## LOC100194311, Proteasome subunit beta in Zea mays

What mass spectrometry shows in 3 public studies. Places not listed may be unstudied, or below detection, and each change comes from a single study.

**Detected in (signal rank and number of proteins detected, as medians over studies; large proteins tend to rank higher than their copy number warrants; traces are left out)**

root (Zea mays with Herbaspirillum seropedicae); no. 260 of 1000 (1 study)
root; no. 420 of 1000 (2 studies, 350 to 490)
leaf; no. 690 of 1400 (2 studies, 590 to 790)